# Chlorocebus sabaeus PCK2 Phosphoenolpyruvate carboxykinase 2, mitochondrial

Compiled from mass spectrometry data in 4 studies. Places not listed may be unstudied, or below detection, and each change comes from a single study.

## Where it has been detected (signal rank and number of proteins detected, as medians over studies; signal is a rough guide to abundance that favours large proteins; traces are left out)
Vero E6 cells (Chlorocebus sabaeus with Severe acute respiratory syndrome coronavirus 2)	rank 1300 of 5300 (2 studies, 480 to 2100)
COS-7 cells	rank 1800 of 7900 (1 study)
Vero E6 cells	rank 2300 of 5100 (2 studies, 2200 to 2300)